## Pseudomonas aeruginosa rluA Dual-specificity RNA pseudouridine synthase RluA

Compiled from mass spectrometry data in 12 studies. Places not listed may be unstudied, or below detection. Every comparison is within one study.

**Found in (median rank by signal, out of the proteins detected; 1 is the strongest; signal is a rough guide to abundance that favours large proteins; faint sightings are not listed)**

- cultured cells (Pseudomonas aeruginosa with Pseudomonas phage WCHPA-P1)  #1500 of 3400 (1 study)
- cultured cells (Pseudomonas aeruginosa with Pseudomonas phage phiKZ)  #1500 of 3000 (2 studies, 980 to 2000)
- cultured cells  #1900 of 3000 (10 studies, middle half 1700 to 2100)

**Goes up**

- nutrient-replete growth vs 48 h nitrogen starvation, in Pseudomonas aeruginosa UCBPP-PA14 cells in MOPS minimal medium: 1.9× (n=4)